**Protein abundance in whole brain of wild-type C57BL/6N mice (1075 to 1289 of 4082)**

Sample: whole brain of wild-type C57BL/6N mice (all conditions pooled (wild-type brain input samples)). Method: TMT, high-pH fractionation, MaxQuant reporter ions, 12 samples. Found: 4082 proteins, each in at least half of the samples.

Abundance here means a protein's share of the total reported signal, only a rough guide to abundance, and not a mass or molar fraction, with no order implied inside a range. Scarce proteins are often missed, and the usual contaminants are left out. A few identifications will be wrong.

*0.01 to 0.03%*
Abhd4 ((Lyso)-N-acylphosphatidylethanolamine lipase) [Q8VD66]; Acad9 (Complex I assembly factor ACAD9, mitochondrial) [Q8JZN5]; Acads (Short-chain specific acyl-CoA dehydrogenase, mitochondrial) [Q07417]; Acin1 (Apoptotic chromatin condensation inducer in the nucleus) [Q9JIX8]; Aco1 (Cytoplasmic aconitate hydratase) [P28271]; Acss2 (Acetyl-coenzyme A synthetase, cytoplasmic) [Q9QXG4]; Add3 (Gamma-adducin) [Q9QYB5]; Afap1l2 (Actin filament-associated protein 1-like 2) [Q5DTU0]; Aimp1 (Aminoacyl tRNA synthase complex-interacting multifunctional protein 1) [P31230]; Anp32b (Acidic leucine-rich nuclear phosphoprotein 32 family member B) [Q9EST5]; Anp32e (Acidic leucine-rich nuclear phosphoprotein 32 family member E) [P97822]; Anxa7 (Annexin A7) [Q07076]; Apmap (Adipocyte plasma membrane-associated protein) [Q9D7N9]; Apoe (Apolipoprotein E) [P08226]; App (Amyloid-beta precursor protein) [P12023]; Arfgap2 (ADP-ribosylation factor GTPase-activating protein 2) [Q99K28]; Arpc1b (Actin-related protein 2/3 complex subunit 1B) [Q9WV32]; Asl (Argininosuccinate lyase) [Q91YI0]; Atl3 (Atlastin-3) [Q91YH5]; Bdh1 (D-beta-hydroxybutyrate dehydrogenase, mitochondrial) [Q80XN0]; Cadm4 (Cell adhesion molecule 4) [Q8R464]; Camk1 (Calcium/calmodulin-dependent protein kinase type 1) [Q91YS8]; Camk2d (Calcium/calmodulin-dependent protein kinase type II subunit delta) [Q6PHZ2]; Caprin1 (Caprin-1) [Q60865]; Cavin1 (Caveolae-associated protein 1) [O54724]; Cd200 (OX-2 membrane glycoprotein) [O54901]; Cdc42bpb (Serine/threonine-protein kinase MRCK beta) [Q7TT50]; Cdv3 (Protein CDV3) [Q4VAA2].
Celf2 (CUGBP, Elav-like family member 2) [V9GX43]; Cenpv (Centromere protein V) [Q9CXS4]; Clasp2 (CLIP-associating protein 2) [Q8BRT1]; Clec16a (Protein CLEC16A) [Q80U30]; Clip1 (CAP-Gly domain-containing linker protein 1) [Q922J3]; Clta (Clathrin light chain) [B1AWE0]; Clu (Clusterin) [Q06890]; Cnrip1 (CB1 cannabinoid receptor-interacting protein 1) [Q5M8N0]; Cops3 (COP9 signalosome complex subunit 3) [O88543]; Cops5 (COP9 signalosome complex subunit 5) [O35864]; Coro1c (Coronin-1C) [Q9WUM4]; Coro2b (Coronin-2B) [Q8BH44]; Cpne6 (Copine-6) [Q9Z140]; Crkl (Crk-like protein) [P47941]; Cryab (Alpha-crystallin B chain) [P23927]; Cstb (Cystatin-B) [Q62426]; Cul4b (Cullin-4B) [A2A432]; Cul5 (Cullin-5) [Q9D5V5]; Czib (CXXC motif containing zinc binding protein) [Q8BHG2]; Dbt (Lipoamide acyltransferase component of branched-chain alpha-keto acid dehydrogenase complex, mitochondrial) [P53395]; Dcakd (Dephospho-CoA kinase domain-containing protein) [Q8BHC4]; Dek (Protein DEK) [Q7TNV0]; Denr (Density-regulated protein) [Q9CQJ6]; Diaph1 (Protein diaphanous homolog 1) [O08808]; Diras2 (GTP-binding protein Di-Ras2) [Q5PR73]; Dnm3 (Dynamin-3) [Q8BZ98]; Dpp7 (Dipeptidyl peptidase 2) [Q9ET22]; Dpysl4 (Dihydropyrimidinase-related protein 4) [O35098].
Dst (Dystonin) [Q91ZU6]; Dusp3 (Dual specificity protein phosphatase 3) [Q9D7X3]; Edf1 (Endothelial differentiation-related factor 1) [Q9JMG1]; Eef1a2 (Elongation factor 1-alpha 2) [P62631]; Eif2s1 (Eukaryotic translation initiation factor 2 subunit 1) [Q6ZWX6]; Eif2s2 (Eukaryotic translation initiation factor 2 subunit 2) [Q99L45]; Eif3c (Eukaryotic translation initiation factor 3 subunit C) [Q8R1B4]; Eif3k (Eukaryotic translation initiation factor 3 subunit K) [Q9DBZ5]; Eif4e (Eukaryotic translation initiation factor 4E) [P63073]; Emc1 (ER membrane protein complex subunit 1) [Q8C7X2]; Eml2 (Echinoderm microtubule-associated protein-like 2) [Q7TNG5]; Epdr1 (Mammalian ependymin-related protein 1) [Q99M71]; Fads2 (Acyl-CoA 6-desaturase) [Q9Z0R9]; Fam107b (Protein FAM107B) [Q3TGF2]; Farp1 (FERM, ARHGEF and pleckstrin domain-containing protein 1) [F8VPU2]; Fbl (rRNA 2'-O-methyltransferase fibrillarin) [P35550]; Fhl2 (Four and a half LIM domains protein 2) [O70433]; Flii (Protein flightless-1 homolog) [Q9JJ28]; Flot1 (Flotillin-1) [O08917]; Fxr1 (RNA-binding protein FXR1) [Q61584]; G3bp1 (Ras GTPase-activating protein-binding protein 1) [P97855]; Gad1 (Glutamate decarboxylase 1) [P48318]; Gba1 (Lysosomal acid glucosylceramidase) [P17439]; Gclc (Glutamate--cysteine ligase catalytic subunit) [P97494]; Gk (Glycerol kinase) [Q64516]; Gmpr (GMP reductase 1) [Q9DCZ1]; Gnaq (Guanine nucleotide-binding protein G(q) subunit alpha) [P21279]; Gnaz (Guanine nucleotide-binding protein G(z) subunit alpha) [O70443].
Gnpda1 (Glucosamine-6-phosphate deaminase 1) [O88958]; Gns (N-acetylglucosamine-6-sulfatase) [Q8BFR4]; Gss (Glutathione synthetase) [P51855]; Hadh (Hydroxyacyl-coenzyme A dehydrogenase, mitochondrial) [Q61425]; Hebp1 (Heme-binding protein 1) [Q9R257]; Hmgcl (Hydroxymethylglutaryl-CoA lyase, mitochondrial) [P38060]; Hmgcs1 (Hydroxymethylglutaryl-CoA synthase, cytoplasmic) [Q8JZK9]; Hnrnpdl (Heterogeneous nuclear ribonucleoprotein D-like) [Q9Z130]; Hook3 (Protein Hook homolog 3) [Q8BUK6]; Hprt1 (Hypoxanthine-guanine phosphoribosyltransferase) [P00493]; Ide (Insulin-degrading enzyme) [Q9JHR7]; Ist1 (IST1 homolog) [Q9CX00]; Ivd (Isovaleryl-CoA dehydrogenase, mitochondrial) [Q9JHI5]; Kpna4 (Importin subunit alpha-3) [O35343]; Lamp2 (Lysosome-associated membrane glycoprotein 2) [P17047]; Lancl2 (LanC-like protein 2) [Q9JJK2]; Lima1 (LIM domain and actin-binding protein 1) [Q9ERG0]; Lnpep (Leucyl-cystinyl aminopeptidase) [Q8C129]; Map2k2 (Dual specificity mitogen-activated protein kinase kinase 2) [Q63932]; Mark3 (MAP/microtubule affinity-regulating kinase 3) [Q03141]; Mars1 (Methionine--tRNA ligase, cytoplasmic) [Q68FL6]; Mat2b (Methionine adenosyltransferase 2 subunit beta) [Q99LB6]; Mcu (Calcium uniporter protein, mitochondrial) [Q3UMR5]; Mix23 (Protein MIX23) [Q8R3Q6]; Mmut (Methylmalonyl-CoA mutase, mitochondrial) [P16332]; Mobp (Myelin-associated oligodendrocyte basic protein) [Q9D2P8]; Mpdz (Multiple PDZ domain protein) [Q8VBX6]; Msi2 (RNA-binding protein Musashi homolog 2) [Q920Q6].
Mtap (S-methyl-5'-thioadenosine phosphorylase) [Q9CQ65]; Mtcl3 (Microtubule cross-linking factor 3) [Q6NZL0]; Naa15 (N-alpha-acetyltransferase 15, NatA auxiliary subunit) [Q80UM3]; Nae1 (NEDD8-activating enzyme E1 regulatory subunit) [Q8VBW6]; Naga (Alpha-N-acetylgalactosaminidase) [Q9QWR8]; Ncam2 (Neural cell adhesion molecule 2) [O35136]; Ncdn (Neurochondrin) [Q9Z0E0]; Ndufb3 (NADH dehydrogenase [ubiquinone] 1 beta subcomplex subunit 3) [Q9CQZ6]; Ndufb7 (NADH dehydrogenase [ubiquinone] 1 beta subcomplex subunit 7) [Q9CR61]; Ndufs7 (NADH dehydrogenase [ubiquinone] iron-sulfur protein 7, mitochondrial) [Q9DC70]; Nenf (Neudesin) [Q9CQ45]; Nln (Neurolysin, mitochondrial) [Q91YP2]; Nsfl1c (NSFL1 cofactor p47) [Q9CZ44]; Ogdhl (2-oxoglutarate dehydrogenase-like, mitochondrial) [B2RXT3]; Otub1 (Ubiquitin thioesterase OTUB1) [Q7TQI3]; Pccb (Propionyl-CoA carboxylase beta chain, mitochondrial) [Q99MN9]; Pcdh1 (Protocadherin 1) [Q8CFX3]; Pcnp (PEST proteolytic signal-containing nuclear protein) [Q6P8I4]; Pex19 (Peroxisomal biogenesis factor 19) [Q8VCI5]; Pfdn4 (Prefoldin subunit 4) [Q3UWL8]; Pgam5 (Serine/threonine-protein phosphatase PGAM5, mitochondrial) [Q8BX10]; Picalm (Phosphatidylinositol-binding clathrin assembly protein) [Q7M6Y3]; Pnn (Pinin) [O35691]; Pnpo (Pyridoxine-5'-phosphate oxidase) [Q91XF0]; Ppif (Peptidyl-prolyl cis-trans isomerase F, mitochondrial) [Q99KR7]; Ppp1r9b (Neurabin-2) [Q6R891]; Ppp2r2a (Serine/threonine-protein phosphatase 2A 55 kDa regulatory subunit B alpha isoform) [Q6P1F6]; Prdx4 (Peroxiredoxin-4) [O08807].
Prkar2a (cAMP-dependent protein kinase type II-alpha regulatory subunit) [P12367]; Prkar2b (cAMP-dependent protein kinase type II-beta regulatory subunit) [P31324]; Prkra (Interferon-inducible double-stranded RNA-dependent protein kinase activator A) [Q9WTX2]; Prpf8 (Pre-mRNA-processing-splicing factor 8) [Q99PV0]; Psat1 (Phosphoserine aminotransferase) [Q99K85]; Psd3 (PH and SEC7 domain-containing protein 3) [Q2PFD7]; Psma3 (Proteasome subunit alpha type-3) [O70435]; Psmb2 (Proteasome subunit beta type-2) [Q9R1P3]; Psmd7 (26S proteasome non-ATPase regulatory subunit 7) [P26516]; Qars1 (Glutamine--tRNA ligase) [Q8BML9]; Rab1a (Ras-related protein Rab-1A) [P62821]; Rabgap1 (Rab GTPase-activating protein 1) [A2AWA9]; Rasa3 (Ras GTPase-activating protein 3) [Q60790]; Rgs7 (Regulator of G-protein signaling 7) [O54829]; Rhob (Rho-related GTP-binding protein RhoB) [P62746]; Rpl12 (Large ribosomal subunit protein uL11) [P35979]; Rpl13 (Large ribosomal subunit protein eL13) [P47963]; Rpl13a (Large ribosomal subunit protein uL13) [P19253]; Rpl14 (Large ribosomal subunit protein eL14) [Q9CR57]; Rpl15 (Large ribosomal subunit protein eL15) [Q9CZM2]; Rpl18 (Large ribosomal subunit protein eL18) [P35980]; Rpl22 (Large ribosomal subunit protein eL22) [P67984]; Rpl26 (Large ribosomal subunit protein uL24) [P61255]; Rpl29 (Large ribosomal subunit protein eL29) [P47915]; Rpl36 (Large ribosomal subunit protein eL36) [P47964]; Rps10 (Small ribosomal subunit protein eS10) [P63325]; Rps6 (Small ribosomal subunit protein eS6) [P62754]; Rwdd1 (RWD domain-containing protein 1) [Q9CQK7].
S100b (Protein S100-B) [P50114]; Sae1 (SUMO-activating enzyme subunit 1) [Q9R1T2]; Samhd1 (Deoxynucleoside triphosphate triphosphohydrolase SAMHD1) [Q60710]; Scarb2 (Lysosome membrane protein 2) [O35114]; Sccpdh (Saccharopine dehydrogenase-like oxidoreductase) [Q8R127]; Scn2b (Sodium channel regulatory subunit beta-2) [Q56A07]; Sec24c (SEC24 homolog C, COPII coat complex component) [A0A286YDI8]; Set (Protein SET) [Q9EQU5]; Sf3b1 (Splicing factor 3B subunit 1) [Q99NB9]; Sgip1 (SH3-containing GRB2-like protein 3-interacting protein 1) [Q8VD37]; Sh3bgrl2 (SH3 domain-binding glutamic acid-rich-like protein 2) [Q8BG73]; Slc6a1 (Sodium- and chloride-dependent GABA transporter 1) [P31648]; Snrnp200 (U5 small nuclear ribonucleoprotein 200 kDa helicase) [Q6P4T2]; Snrpb2 (U2 small nuclear ribonucleoprotein B'') [Q9CQI7]; Snx5 (Sorting nexin-5) [Q9D8U8]; Sorbs1 (Sorbin and SH3 domain-containing protein 1) [Q62417]; Sri (Sorcin) [Q6P069]; Srm (Spermidine synthase) [Q64674]; Srrm1 (Serine/arginine repetitive matrix protein 1) [Q52KI8]; Srsf6 (Serine/arginine-rich splicing factor 6) [Q3TWW8]; Srsf7 (Serine/arginine-rich splicing factor 7) [Q8BL97]; Syap1 (Synapse-associated protein 1) [Q9D5V6]; Tars1 (Threonine--tRNA ligase 1, cytoplasmic) [Q9D0R2]; Tcea1 (Transcription elongation factor A protein 1) [P10711]; Thop1 (Thimet oligopeptidase) [Q8C1A5]; Thyn1 (Thymocyte nuclear protein 1) [Q91YJ3]; Tmed4 (Transmembrane emp24 domain-containing protein 4) [Q8R1V4]; Tmod2 (Tropomodulin-2) [Q9JKK7].
Tmt1a (Methyltransferase like 7A1) [Q8C6B0]; Tmx1 (Thioredoxin-related transmembrane protein 1) [Q8VBT0]; Tpd52l2 (Tumor protein D52-like 2) [Q8BKP1]; Trappc3 (Trafficking protein particle complex subunit 3) [O55013]; Trim2 (Tripartite motif-containing protein 2) [Q9ESN6]; Trir (Telomerase RNA component interacting RNase) [Q9D735]; Ttc1 (Tetratricopeptide repeat protein 1) [Q91Z38]; Txndc12 (Thioredoxin domain-containing protein 12) [Q9CQU0]; Uap1l1 (UDP-N-acetylhexosamine pyrophosphorylase-like protein 1) [Q3TW96]; Ubap2l (Ubiquitin-associated protein 2-like) [Q80X50]; Ube2l3 (Ubiquitin-conjugating enzyme E2 L3) [P68037]; Ube2m (NEDD8-conjugating enzyme Ubc12) [P61082]; Ubqln2 (Ubiquilin-2) [Q9QZM0]; Uchl5 (Ubiquitin carboxyl-terminal hydrolase isozyme L5) [Q9WUP7]; Ugdh (UDP-glucose 6-dehydrogenase) [O70475]; Uqcr10 (Cytochrome b-c1 complex subunit 9) [Q8R1I1]; Uso1 (General vesicular transport factor p115) [Q9Z1Z0]; Usp14 (Ubiquitin carboxyl-terminal hydrolase 14) [Q9JMA1]; Wnk1 (Serine/threonine-protein kinase WNK1) [P83741].